NEDD8-activating enzyme E1 regulatory subunit (OJ1754_E06.18) in Oryza sativa [Q0DMA7]

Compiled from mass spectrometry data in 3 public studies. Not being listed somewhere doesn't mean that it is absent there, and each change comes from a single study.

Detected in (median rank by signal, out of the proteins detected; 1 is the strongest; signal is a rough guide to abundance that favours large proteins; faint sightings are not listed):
  seed | rank 920 of 6000 (1 study)
  leaf | rank 1800 of 7700 (2 studies, 1300 to 2400)
  seedling | rank 2300 of 4200 (1 study)

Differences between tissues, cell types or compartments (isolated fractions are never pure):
  seed vs leaf [Oryza sativa]: 1.7× higher (n=3)